Danio rerio eif4ba Eukaryotic translation initiation factor 4B [A0A0R4IMF6]

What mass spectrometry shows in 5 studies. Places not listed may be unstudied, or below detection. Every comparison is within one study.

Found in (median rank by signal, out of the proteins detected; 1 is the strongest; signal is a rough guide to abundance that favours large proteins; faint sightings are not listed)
- embryo | no. 980 of 1500 (1 study)
- ventricle | no. 2000 of 5000 (1 study)
- atrium | no. 2200 of 5300 (1 study)
- liver | no. 2400 of 5200 (1 study)
- larval trunk | no. 3100 of 5700 (1 study)
- PAC2 cells | no. 3800 of 6400 (1 study)